## CCAR2 (Cell cycle and apoptosis regulator 2) in Bos taurus

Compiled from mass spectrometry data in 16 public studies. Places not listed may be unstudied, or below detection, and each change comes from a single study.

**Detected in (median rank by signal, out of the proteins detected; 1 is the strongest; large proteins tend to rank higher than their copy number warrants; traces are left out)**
- myoblasts | rank 500 of 4800 (1 study)
- anterior pituitary | rank 470 of 3800 (1 study)
- rumen epithelium | rank 440 of 3000 (1 study)
- MDBK cells | rank 460 of 3100 (1 study)
- arcuate nucleus | rank 550 of 4300 (1 study)
- MDBK cells (Bos taurus with Caprine alphaherpesvirus 1) | rank 510 of 3100 (1 study)
- testis | rank 680 of 4400 (1 study)
- kidney | rank 840 of 5200 (1 study)
- blastocyst | rank 550 of 2200 (2 studies, 460 to 650)
- cumulus cells | rank 760 of 2100 (1 study)
- corpus luteum | rank 720 of 1700 (1 study)
- submandibular gland | rank 980 of 3100 (1 study)
- 4-6 cell embryo | rank 820 of 1600 (1 study)
- endometrial epithelial cells | rank 860 of 1700 (1 study)
- granulosa cells | rank 1500 of 4100 (1 study)

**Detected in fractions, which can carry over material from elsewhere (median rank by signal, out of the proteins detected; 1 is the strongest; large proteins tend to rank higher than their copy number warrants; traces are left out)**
- endometrium, decellularized extracellular matrix | rank 440 of 1900 (1 study)
- ovarian cortex, decellularized extracellular matrix | rank 540 of 1900 (1 study)
- oviduct, decellularized extracellular matrix | rank 630 of 2500 (1 study)

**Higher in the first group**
- blastocyst vs 8-12 cell stage [pools of 4 in vivo-developed embryos from Holstein donor cows]: quantified only in blastocyst (n=4)

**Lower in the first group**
- pregnancy month >7 vs month 1-2 [corpus luteum of German Fleckvieh dairy cows]: 1.5-fold (n=8)